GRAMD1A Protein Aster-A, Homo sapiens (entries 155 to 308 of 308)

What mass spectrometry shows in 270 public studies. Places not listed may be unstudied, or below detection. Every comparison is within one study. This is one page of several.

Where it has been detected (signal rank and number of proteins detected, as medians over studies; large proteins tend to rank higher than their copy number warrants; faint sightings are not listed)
  293T cells (Homo sapiens with Severe acute respiratory syndrome coronavirus 2): rank 5200 of 7600 (1 study)
  LS180 cells: rank 6200 of 11000 (1 study)
  ARPE-19 cells: rank 5500 of 8300 (1 study)
  COR-L24 cells: rank 5500 of 8500 (1 study)
  iPSC-derived neuronal cells: rank 5300 of 7600 (1 study)
  HFFF-TERT fibroblasts (Homo sapiens with Human betaherpesvirus 5): rank 5400 of 7800 (1 study)
  K562 cells: rank 5600 of 8200 (2 studies, 5600 to 5700)
  HCT116 cells: rank 6700 of 11000 (1 study)
  prostate cancer cells: rank 6600 of 9600 (1 study)

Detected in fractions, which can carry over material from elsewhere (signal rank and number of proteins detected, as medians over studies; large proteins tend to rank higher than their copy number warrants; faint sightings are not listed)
  A549 cells, early endosomes (Homo sapiens with Influenza A virus): rank 490 of 7400 (1 study)
  A549 cells, late endosomes (Homo sapiens with Influenza A virus): rank 770 of 7200 (1 study)
  HEK293T cells, REEP5-positive ER membrane vesicles: rank 980 of 3700 (1 study)
  glioblastoma cells, mitochondria-associated membranes: rank 1900 of 7500 (1 study)
  HEK293 cells, mitochondria: rank 1900 of 7000 (2 studies, 1900 to 2000)

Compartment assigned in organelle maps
  endoplasmic reticulum: Flp-In 293 cells, U2OS cells, HEK293 cells, THP-1 cells, A549 cells

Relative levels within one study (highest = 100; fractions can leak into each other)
  thyroid cancer cells 100, central nervous system cancer cell lines 81, autonomic ganglia cancer cell lines 74, kidney cancer cell lines 72, down to esophagus cancer cell lines 34
  HCC1954 cells 100, HCC1187 cells 99, HCC70 cells 97, BT-549 cells 77, down to SK-BR-3 cells 37
  MDA-MB-157 cells 100, BT-20 cells 49, HCC38 cells 47, SUM149PT cells 46, down to CAL-51 cells 33
  HCC1599 cells 100, BT-549 cells 71, MDA-MB-468 cells 71, SUM185PE cells 64, down to HCC1937 cells 51
  induced pluripotent stem cells 100, embryoid bodies 55, foreskin fibroblasts 47
  induced pluripotent stem cells 100, RKO cells 33, HT-29 cells 15
  MOLT-16 cells 100, ALL-PO cells 88, 697 cells 72, SUP-B15 cells 72, down to TANOUE cells 32
  SU.86.86 cells 100, TT cells 28, COR-L24 cells 15, KYSE-270 cells 5
  A549 cells 100, HEK293 cells 7, RKO cells 7, U2OS cells 5, down to HepG2 cells 1
  fractions of HEK293T cells: REEP5-positive ER membrane vesicles 100, microsomes 11, whole 4
  fractions of HEK293T cells: SEC61b-positive ER membrane vesicles 100, microsomes 39, whole 17

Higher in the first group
  riboflavin-deficient vs 1 µM riboflavin medium, 144 h, in human A375 melanoma cells: 1.6x (n=5)
  EBV infection (2 days) vs uninfected, in primary B cells isolated from human peripheral blood and cultured: 2.2x (n=3)
  EBV infection (4 days) vs uninfected, in primary B cells isolated from human peripheral blood and cultured: 2.2x (n=3)
  EBV infection (7 days) vs uninfected, in primary B cells isolated from human peripheral blood and cultured: 2.1x (n=3)
  EBV infection (14 days) vs uninfected, in primary B cells isolated from human peripheral blood and cultured: 2.5x (n=3)
  EBV infection (28 days) vs uninfected, in primary B cells isolated from human peripheral blood and cultured: 2.5x (n=3)
  interferon gamma vs untreated, in cultured human brain endothelial cells: 2.1x (n=3)
  SARS-CoV infection vs mock, both vehicle-treated, in primary normal human bronchial epithelial cells (NHBE) grown in culture: 1.6x (n=6)
  development group (neonates and infants) vs children and adults, in brain microvessels isolated from post-mortem human cortex: 4.2x (n=10)
  doxycycline-induced EWSR1-FLI1 knockdown vs untreated, in human CHLA-10 Ewing sarcoma cells with doxycycline-inducible EWSR1-FLI1 shRNA: 13x (n=3)
  14 days of differentiation (PBS) vs undifferentiated, in human neural stem cells differentiated in culture for 14 days vs human neural stem cells in culture: 1.7x (n=3)
  doxycycline-induced EWSR1-ERG knockdown vs untreated, in human EW-3 Ewing sarcoma cells with doxycycline-inducible EWSR1-ERG shRNA: 1.6x (n=3)
  gefitinib-resistant HCC827/GR vs parental HCC827, in human HCC827 lung adenocarcinoma cells: 2x (n=3)
  TGFB1 (10 ng/mL, 48 h) vs untreated, in human HCCLM3 hepatocellular carcinoma cells: 2.1x (n=3)
  interferon gamma vs untreated, in cultured human umbilical vein endothelial cells: 2.2x (n=3)
  day 15 vs day 9 of differentiation, in human iPSC-derived NGN2-induced glial-free excitatory neurons (igNeurons) differentiated from iPSCs: 1.9x (n=3)
  day 40 neurons vs undifferentiated iPSCs, in human iPSC-derived NGN2-induced glial-free excitatory neurons (igNeurons) differentiated from iPSCs: 3.1x (n=3)
  iPSC 201B7 vs parental dermal fibroblasts, in human induced pluripotent stem cells 201B7 vs human dermal fibroblasts HDF1388 in culture: 3.8x (n=3)
  LPS (6 h) vs unstimulated, in human iPSC-derived macrophages (KOLF2 line) differentiated in culture: 1.8x (n=3)
  LPS (24 h) vs unstimulated, in human iPSC-derived macrophages (KOLF2 line) differentiated in culture: 2.1x (n=3)
  day 5 vs day 0 of doxycycline-induced NGN3 differentiation, in human NGN3-inducible iPSC-derived neurons (NGN3m line) differentiated in culture: 1.5x (n=3)
  day 5 vs day 3 of doxycycline-induced NGN3 differentiation, in human NGN3-inducible iPSC-derived neurons (NGN3m line) differentiated in culture: 2.4x (n=3)
  day 4 of differentiation vs day 0 iPSCs, in human Ff-I01 iPSCs differentiated into hepatocyte-like cells in 2D culture: 2.3x (n=2)
  day 7 of differentiation vs day 0 iPSCs, in human Ff-I01 iPSCs differentiated into hepatocyte-like cells in 2D culture: 3.4x (n=3)
  day 9 of differentiation vs day 0 iPSCs, in human Ff-I01 iPSCs differentiated into hepatocyte-like cells in 2D culture: 3x (n=3)
  day 11 of differentiation vs day 0 iPSCs, in human Ff-I01 iPSCs differentiated into hepatocyte-like cells in 2D culture: 2.8x (n=3); this study has 3 more such comparisons
  LIN28A overexpression vs empty vector, in human K562 cells stably transduced with a lentiviral vector: 1.7x (n=3)
  palbociclib (7 days) vs DMSO, in serum-containing medium, in human MDA-MB-231 breast cancer cells: 1.3x (n=2)
  M1 polarization (LPS + IFN-gamma) vs M2 polarization (IL-4 + IL-13), in in vitro polarized macrophages derived from blood monocytes of healthy donors: 7.3x (n=3)
  ALKAL2 (24 h) vs untreated, in human NB1 neuroblastoma cells: 1.4x (n=2)
  PC3 prostate cancer cells vs benign RWPE-1 cells, both in MEM, in human PC3 prostate cancer cells vs human RWPE-1 benign prostate epithelial cells: quantified only in PC3 (n=3)
  day 18 vs day 0 of neuronal induction, 2D culture, in human ReNcell neural stem cells differentiated into neurons: 1.3x (n=2)
  differentiated vs undifferentiated, wild type, in human SH-SY5Y neuroblastoma cells: 1.6x (n=3)
  heterozygous USP7 knockout vs wild type, undifferentiated, in human SH-SY5Y neuroblastoma cells: 4.1x (n=3)
  differentiation for 10 days vs undifferentiated, wild type, in human SH-SY5Y neuroblastoma cells: 1.5x (n=3)
  chronic vs acute stimulation at day 6, in in vitro stimulated primary human T cells: 3.7x (n=3)
  chronic vs acute stimulation at day 8, in in vitro stimulated primary human T cells: 6.6x (n=3)
  TBXT-inhibiting DARPin D4 vs control DARPin E3_5, both with non-targeting sgRNA, in human UM-Chor1 chordoma cells expressing Cas9: 1.5x (n=3)

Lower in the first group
  24 h after induction vs uninduced, both DMSO vehicle, in chromatin fraction of human BLaER1 cells: quantified only in 0 h DMSO (n=3)
  SARS-CoV-2 infection (24 h) vs mock, in human Calu-3 cells: 1.4x (n=3)
  day 43 vs day 0 of differentiation, in human cerebral organoids derived from stem cells: 1.3x (n=4)
  Torin vs DMSO, in cultured human cells (FamB set): 1.7x (n=4)
  embryoid bodies vs iPSCs, in embryoid bodies differentiated from human hi12 iPSCs vs human hi12 induced pluripotent stem cells: 1.8x (n=3)
  embryoid body differentiation vs undifferentiated stem cells, in embryoid bodies differentiated from human H9 embryonic stem cells vs human H9 embryonic stem cells: 1.3x (n=3)
  embryoid body differentiation vs undifferentiated stem cells, in embryoid bodies differentiated from human HS980 embryonic stem cells vs human HS980 embryonic stem cells: 1.7x (n=3)
  YRDC knockdown vs control knockdown, both in high threonine medium, in human GSC456 glioblastoma stem cells: 1.4x (n=4)
  CB039 (24 h) vs DMSO, in human HCT-116 colon cancer cells: 2.9x (n=4)
  CB093 (24 h) vs DMSO, in human HCT-116 colon cancer cells: 2x (n=4)
  chronic heat stress 39 °C for 1 day vs 37 °C, wild type, in human HEK293T cells: 2x (n=3)
  DMAG-17 (3 days) vs untreated, in proliferative early-passage human IMR90 lung fibroblasts: 2.2x (n=3)
  induced hepatocytes vs iPSCs, both control, in induced hepatocytes differentiated from human iPSCs in culture vs human induced pluripotent stem cells: 2.3x (n=5)
  day 1 vs day 0 of neuronal differentiation, in H9 human embryonic stem cells differentiating into induced neurons by NGN2 induction: 2.2x (n=2)
  day 2 vs day 0 of neuronal differentiation, in H9 human embryonic stem cells differentiating into induced neurons by NGN2 induction: 3.3x (n=2)
  day 4 vs day 0 of neuronal differentiation, in H9 human embryonic stem cells differentiating into induced neurons by NGN2 induction: 4.7x (n=2)
  day 6 vs day 0 of neuronal differentiation, in H9 human embryonic stem cells differentiating into induced neurons by NGN2 induction: 4.4x (n=2); this study has 4 more such comparisons
  day 7 of neuronal induction vs undifferentiated iPSCs, in human iPSC-derived cells carrying doxycycline-inducible NGN2, cultured feeder-free: 3x (n=3)
  day 14 of neuronal induction vs undifferentiated iPSCs, in human iPSC-derived cells carrying doxycycline-inducible NGN2, cultured feeder-free: 2.6x (n=3)
  day 17 of differentiation vs day 0, in human induced pluripotent stem cells differentiated into keratinocytes in culture: 2.5x (n=5)
  day 3 of neuronal differentiation vs undifferentiated iPSCs, in human KOLF2.1J iPSCs differentiated into neurons in culture: 1.8x (n=5)
  apical-out suspension culture vs Matrigel culture, both in differentiation medium for 6 days, in human jejunal enteroids derived from adult stem cells: quantified only in Matrigel enteroids (n=4)
  chronic BRAF-inhibitor resistant vs parental, both DMSO-treated, in human K029A melanoma cells: 2.1x (n=3)
  CL1-5 cell line vs CL1-0 cell line, in membrane proteins from human lung adenocarcinoma cell lines: 2.4x (n=3)
  M2c (M-CSF, then IL-10) vs M1 (GM-CSF, then LPS and IFN-γ), in primary human monocyte-derived macrophages differentiated in vitro from blood CD14+ monocytes: quantified only in M1 (n=4)
  extracellular ORF8 (12 h) vs mock, in human monocyte-derived M1 macrophages (M-CSF differentiated, then LPS and IFN-γ for 2 days): 1.6x (n=3)
  extracellular ORF8 (48 h) vs mock, in human monocyte-derived M1 macrophages (M-CSF differentiated, then LPS and IFN-γ for 2 days): 1.9x (n=3)
  ALKAL2 with lorlatinib vs ALKAL2 alone, 24 h, in human NB1 neuroblastoma cells: 1.5x (n=2)
  IFN-γ (48 h) vs no IFN-γ, both with negative control siRNA, in human NCI-H1944 lung adenocarcinoma cells: 1.3x (n=3)
  IFN-γ (48 h) vs no IFN-γ, both with PTP4A1 siRNA, in human NCI-H1944 lung adenocarcinoma cells: 1.3x (n=3)
  compound T (48 h) vs DMSO, in human NCI-H660 cells: 1.7x (n=3)
  doxycycline-induced CDS2 knockout vs DMSO vehicle, in human OMM2.5 uveal melanoma cells expressing Cas9 with a doxycycline-inducible CDS2 sgRNA: 1.3x (n=3)
  wheldone (1 µM, 24 h) vs DMSO, in human OV81.2 ovarian cancer cells: 1.8x (n=3)
  day 3 vs day 0 of neuronal induction, 3D culture, in human ReNcell neural stem cells differentiated into neurons: 1.6x (n=2)
  MVA infection with cytosine arabinoside (12 h) vs mock-infected (12 h), in PMA-differentiated human THP-1 macrophages: 1.4x (n=2)
  2% DMSO vs N2B27 medium without DMSO, in human naive pluripotent stem cells differentiated in 2D culture toward trophectoderm: 2.2x
  IFN-γ (24 h) vs untreated control at 24 h, in human U-2 OS osteosarcoma cells: 27x (n=3)

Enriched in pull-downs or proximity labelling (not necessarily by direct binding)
  FLAG-AK2 pull-down vs empty vector pull-down, both SDA crosslinked in cells, in anti-FLAG pull-downs from human 293 cells transfected with FLAG-AK2 vs anti-FLAG pull-downs from human 293 cells transfected with empty vector: 3.7x (n=3)
  FLAG-SPSB1 pull-down vs empty vector pull-down, in anti-FLAG pull-downs from human 293FT cells: quantified only in SPSB1 bait (n=4)
  HA-SARS-CoV ORF9b pull-down vs control pull-down, in anti-HA pull-downs from human A549 cells expressing HA-tagged viral proteins: 2.3x (n=4)
  calnexin-HA pull-down vs untagged-cell pull-down, mock-infected, in anti-HA pull-downs of ER-enriched post-mitochondrial fractions from human A549 cells: 7.2x (n=6)
  x-alk-TA probe with UV vs without UV, in neutravidin pull-downs of clicked probe-labeled proteins from human epithelial cancer cells: 4.3x (n=4)
  IQGAP3 promoter region 1 DNA pull-down vs control pull-down, in biotinylated DNA pull-downs from nuclear extracts of human glioblastoma stem cells: 14x (n=2)
  IQGAP3 promoter region 2 DNA pull-down vs control pull-down, in biotinylated DNA pull-downs from nuclear extracts of human glioblastoma stem cells: 14x (n=2)
  Kir2.1 Δ314-315 mutant BioID vs transmembrane control BioID, in BirA*-FLAG bait BioID streptavidin pull-downs from human Flp-In T-REx 293 cells: 3x (n=3)
  GFP-METTL9 pull-down vs GFP alone, in GFP-Trap pull-downs from human HEK-293 T-REx Flp-In cells: quantified only in GFP-METTL9 (n=3)
  lysosomal APEX2 (LAMP1) vs cytosolic APEX2 (NES), in streptavidin pull-downs of APEX2-biotinylated proteins from human HEK293T cells: 7.4x (n=3)
  GPER1-APEX2 with estradiol vs APEX2-NES control, in streptavidin pull-downs of biotinylated proteins from human HEK293T cells transiently expressing APEX2 fusion proteins: 2.6x (n=3)
  PLD3-FLAG pull-down vs untagged PLD3 control, in anti-FLAG pull-downs from human HEK293T cells co-expressing PLD3 and FICD: quantified only in PLD3-FLAG bait (n=3)
  PRICKLE3 miniTurboID vs miniTurboID alone, in streptavidin pull-downs of biotinylated proteins from human HEK293 T-REx cells expressing miniTurboID-V5: 3.3x (n=5)
  AS25 monobody pull-down vs HA4 Y87A control monobody pull-down, in streptavidin pull-downs with biotinylated monobodies from human K562 cell lysate: quantified only in AS25 (n=3)
  NS2A BioID vs negative control, in BioID proximity-labelled proteins from human T-REx HEK293 cells: 27x (n=3)
  NS2B BioID vs negative control, in BioID proximity-labelled proteins from human T-REx HEK293 cells: 4.6x (n=4)
  NS4A BioID vs negative control, in BioID proximity-labelled proteins from human T-REx HEK293 cells: 13x (n=4)
  NS4B BioID vs negative control, in BioID proximity-labelled proteins from human T-REx HEK293 cells: 8.5x (n=4)
  PreM/M BioID vs negative control, in BioID proximity-labelled proteins from human T-REx HEK293 cells: 12x (n=3)

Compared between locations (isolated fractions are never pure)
  late vs early endosomes, infected without amphotericin B, in Homo sapiens A549 cells: 1.6x lower (n=3)
  nucleus vs cytosol, resting cells, in Homo sapiens CD4+ T cells: 4x higher (n=3)
  membrane/organelle fraction vs cytosol, resting cells, in Homo sapiens CD4+ T cells: 4.9x higher (n=3)
  fibroblasts vs iPSCs, in Homo sapiens: 2.1x lower (n=3)
  hepatic stellate cells vs hepatocytes, in Homo sapiens: 6x higher (n=3)
  HT-29 cells vs iPSCs, in Homo sapiens: 6.5x lower (n=3)
  HUVECs vs iPSCs, in Homo sapiens: 2.1x lower (n=3)
  hiPS cells vs HEK293 cells, both carrying inducible KRAB-dCas9, in Homo sapiens: 6.3x higher (n=3)
  RKO cells vs iPSCs, in Homo sapiens: 3.1x lower (n=3)

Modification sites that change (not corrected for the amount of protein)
  S14 phosphorylation (Q96CP6): DYRK1B-SFB overexpression (doxycycline, 36 h) vs DYRK1B control line, in human RPE1 epithelial cells: 2.1x higher (n=2)
  S18 phosphorylation (Q96CP6): DYRK1B-SFB overexpression (doxycycline, 36 h) vs DYRK1B control line, in human RPE1 epithelial cells: 3x higher (n=2)
  S18 phosphorylation (Q96CP6): kinase-dead DYRK1A(K188R)-SFB vs wild-type DYRK1A-SFB overexpression, in human RPE-1 retinal pigment epithelial cells: 1.3x higher (n=4)
  S257 phosphorylation (Q96CP6): CRP-XL (10 µg/ml, 5 min) vs resting, in washed blood platelets from healthy adult volunteers: 1.6x lower (n=5)
  S263 phosphorylation (Q96CP6): 10 µM L41 (72 h) vs untreated, in human U251 glioblastoma cells: 2.1x lower (n=4)
  S263 and/or S267 and/or S271 phosphorylation (Q96CP6): insulin (10 nM, 15 min) vs unstimulated, in human SH-SY5Y neuroblastoma cells, serum-starved for 4 h: 1.7x lower (n=5)
  S263 and/or S267 and/or S271 phosphorylation (Q96CP6): IGF-1 (10 nM, 15 min) vs unstimulated, in human SH-SY5Y neuroblastoma cells, serum-starved for 4 h: 1.9x lower (n=6)
  S263 and/or S267 and/or S271 phosphorylation (Q96CP6): 1Ins analog (10 nM, 15 min) vs unstimulated, in human SH-SY5Y neuroblastoma cells, serum-starved for 4 h: 1.9x lower (n=6)
  S267 phosphorylation (Q96CP6): USP7 inhibitor (2 h) vs untreated, in human retinal pigment epithelial cells: 2.7x lower (n=3)
  S267 phosphorylation (Q96CP6): USP7 inhibitor (4 h) vs untreated, in human retinal pigment epithelial cells: 3.7x lower (n=2)
  S267 phosphorylation (Q96CP6): okadaic acid vs untreated, in human retinal pigment epithelial cells: 2.4x lower (n=3)
  S267 phosphorylation (Q96CP6): DYRK1A(WT)-SFB overexpression vs parental, in human RPE-1 retinal pigment epithelial cells: 1.5x higher (n=4)
  S267 phosphorylation (Q96CP6): kinase-dead DYRK1A(K188R)-SFB vs wild-type DYRK1A-SFB overexpression, in human RPE-1 retinal pigment epithelial cells: 1.4x lower (n=4)
  S285 phosphorylation (Q96CP6): vvDD-IL2 vaccinia virus infection vs mock, in human PANC-1 pancreatic carcinoma cells: 1.4x lower (n=4)
  S49 phosphorylation (Q96CP6): vvDD-IL2 vaccinia virus infection vs mock, in human PANC-1 pancreatic carcinoma cells: 2.5x lower (n=4)
  S49 phosphorylation (Q96CP6): 4 days vs 0 min of differentiation, in human pluripotent stem cells differentiating into cerebral organoids: 2.4x lower (n=4)
  S49 phosphorylation (Q96CP6): 8 days vs 0 min of differentiation, in human pluripotent stem cells differentiating into cerebral organoids: 1.9x lower (n=4)
  S586 phosphorylation (Q96CP6): 10% serum (10 min) vs untreated, in human cardiac myocytes (HCM) in culture: 6x higher (n=4)
  S59 phosphorylation (Q96CP6): 4 days vs 0 min of differentiation, in human pluripotent stem cells differentiating into cerebral organoids: 1.5x lower (n=4)
  S59 phosphorylation (Q96CP6): 8 days vs 0 min of differentiation, in human pluripotent stem cells differentiating into cerebral organoids: 1.5x lower (n=4)
  T277 phosphorylation (Q96CP6): DYRK1A(WT)-SFB overexpression vs parental, in human RPE-1 retinal pigment epithelial cells: 1.8x higher (n=4)
  T277 phosphorylation (Q96CP6): kinase-dead DYRK1A(K188R)-SFB vs wild-type DYRK1A-SFB overexpression, in human RPE-1 retinal pigment epithelial cells: 1.5x lower (n=4)
  T277 and/or S281 phosphorylation (Q96CP6): cisplatin for 24 h vs untreated, V5 control cells, in human OVCAR5 ovarian cancer cells: 2.1x higher (n=4)
  T277 and/or S281 phosphorylation (Q96CP6): insulin (10 nM, 15 min) vs unstimulated, in human SH-SY5Y neuroblastoma cells, serum-starved for 4 h: 1.6x lower (n=5)
  T57 phosphorylation (Q96CP6): vvDD-IL2 vaccinia virus infection vs mock, in human PANC-1 pancreatic carcinoma cells: 1.4x lower (n=4)